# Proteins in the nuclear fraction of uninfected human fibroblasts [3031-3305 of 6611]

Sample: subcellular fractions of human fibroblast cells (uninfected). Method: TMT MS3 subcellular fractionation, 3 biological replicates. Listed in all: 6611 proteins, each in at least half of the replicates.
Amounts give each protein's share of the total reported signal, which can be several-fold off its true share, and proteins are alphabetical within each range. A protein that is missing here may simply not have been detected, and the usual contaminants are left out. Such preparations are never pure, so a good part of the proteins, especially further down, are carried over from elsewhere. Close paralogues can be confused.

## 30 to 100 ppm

* ABCF3
* ABR
* ACTR8
* AGFG1
* AGO4
* AHCYL2
* ALDH1B1
* ALDH3A2
* ANTXR2
* APLP2
* ARF4
* ARFIP1
* ARHGEF10
* ARSB
* ASCC1
* ATAD5
* ATF7
* ATP11B
* ATP1B1
* ATP6V1E1
* ATXN10
* BANP
* BAP1
* BCCIP
* BCL2L13
* BGN
* BRD8
* BTF3L4
* C1GALT1C1
* C3orf38
* CABIN1
* CAMK2B
* CAPZA2
* CARS2
* CBL
* CCDC124
* CCDC134
* CCDC6
* CCDC71L
* CCDC80
* CCNA2
* CD151
* CDC16
* CDK7
* CEP152
* CFDP1
* CGAS
* CHD5
* CHD7
* CHMP1A
* CHP1
* CIP2A
* CIR1
* CISD1
* CLINT1
* CLP1
* CNOT9
* CNPY2
* COG5
* COL5A3
* COL7A1
* COPS7A
* CORO7
* COX7C
* CREB3L1
* CRELD2
* CROCC
* CTSC
* CTSL
* CXXC1
* CYB5A
* DCAF6
* DDX59
* DHTKD1
* DNAJC19
* DPF3
* DSN1
* EARS2
* ECI1
* EHHADH
* EIF2B1
* EIF4E2
* ELMOD2
* EMSY
* ENDOG
* EOGT
* EPN1
* ERBB2
* ERCC6L
* EXD2
* FADS1
* FAM136A
* FANCD2
* FAR1
* FCHSD2
* FMNL3
* FNBP4
* FRMD4A
* GAPVD1
* GAS6
* GCC1
* GCDH
* GHITM
* GNAQ
* GNB2
* GOLM1
* GPRIN1
* GPS2
* GRAMD1C
* GRHPR
* GSK3A
* HACD3
* HARS2
* HDHD5
* HEBP1
* HIVEP2
* HLA-B
* HMOX1
* HOMER3
* INPP4B
* IPO9
* JMJD6
* JPH2
* JUNB
* KIF18A
* KLC2
* KNOP1
* LENG8
* LIMD1
* LPCAT4
* LRWD1
* LSM6
* MAB21L1
* MBOAT7
* MED13L
* MED27
* MED29
* METTL13
* MGMT
* MICAL1
* MICOS13
* MMAB
* MRPL14
* MRPL17
* MRPL27
* MRPL38
* MRPL48
* MRPL58
* MRPS11
* MRPS17
* MRPS23
* MRPS26
* MRPS28
* MRRF
* MSI2
* MTCH1
* MTIF2
* MTR
* MTX1
* NCSTN
* NDUFA4
* NDUFAF1
* NDUFB3
* NDUFB9
* NDUFS5
* NEPRO
* NFIX
* NPC1
* NTPCR
* NUP42
* OBI1
* ODR4
* OXSR1
* PALS1
* PCIF1
* PCMT1
* PCNP
* PDCD10
* PHF10
* PHLDA1
* PIGK
* PKMYT1
* POLR1F
* POLR2H
* POLR3C
* POMK
* PPP2R1B
* PSMB2
* PSMB8
* PTPN12
* PTPRF
* PTPRK
* PXK
* RAB32
* RAB5A
* RABL3
* RANBP6
* RAP2C
* RDH14
* RIN1
* RING1
* RINT1
* RIOX2
* RNASEH2B
* RNF214
* ROBO1
* RRAS2
* RSBN1
* SAMD4B
* SASH1
* SEC13
* SEMA3C
* SEMA7A
* SKA3
* SLC12A6
* SLC4A7
* SLC9A1
* SLX9
* SMAD4
* SNIP1
* SNX12
* SOD2
* SQSTM1
* STRN4
* SUDS3
* SUMF2
* SYNPO2
* TAF1
* TAF7
* TAF9
* TBC1D10A
* TBC1D2
* TEAD1
* TES
* TGFB1
* THOC7
* TIMM10
* TIMM23
* TIMP2
* TK1
* TM9SF2
* TMED4
* TMEM109
* TNFAIP2
* TONSL
* TRAPPC11
* TRAPPC8
* TRHDE
* TRIM27
* TRIP10
* TRMT2A
* TRMT5
* TRNT1
* TSC2
* TTLL12
* TWF2
* UBE3C
* UBE4A
* UBLCP1
* UBR1
* UPF3B
* USP33
* VPS26A
* WARS2
* YTHDF1
* ZCCHC17
* ZCCHC9
* ZDHHC5
* ZFYVE16
* ZMIZ1
* ZMYM1
* ZMYM2
* ZNF143
* ZNF292
* ZNF687